Polar metabolites in female mouse liver methanol extract, positive-ion HILIC LC-MS

Livers from female mice were snap-frozen and their small molecules extracted with cold 80% methanol, separating them from proteins and other macromolecules. The extract was profiled by hydrophilic-interaction chromatography with positive-ion mass spectrometry. These extracts were prepared as the metabolite input for experiments testing which cellular metabolites partition into protein condensates formed by RNA-binding and transcriptional proteins.

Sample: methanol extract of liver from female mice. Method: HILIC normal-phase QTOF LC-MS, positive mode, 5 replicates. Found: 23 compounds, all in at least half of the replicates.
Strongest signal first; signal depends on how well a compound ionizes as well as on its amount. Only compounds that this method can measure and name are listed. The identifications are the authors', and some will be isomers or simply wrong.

CAR 4:0: found in 4 of 5; CAR 3:0; Proline betaine: found in 4 of 5; CAR 6:0; CAR 5:0; Deoxycarnitine; Phosphocholine; CAR 18:1; Creatinine: found in 4 of 5; Urea: found in 4 of 5; CAR 16:0; 4-Guanidinobutyric acid; Alanine; CAR 18:2; Guanine; CAR 4:1;O2; Guanidinosuccinic acid; CAR 16:1; CAR 18:0; CAR 14:1; CAR 16:0;O; CAR 18:3: found in 4 of 5; CAR 16:1;O: found in 4 of 5.

Most of the annotated compounds are acylcarnitines, the carnitine esters that carry fatty acids into mitochondria for beta-oxidation, with short-chain species such as butyryl- and propionylcarnitine giving the strongest signals. Proline betaine most likely comes from plant material in the diet. Only a small set of positive-mode features was annotated, so many abundant liver metabolites are not reported here, and signal strength differs between compounds for reasons other than amount.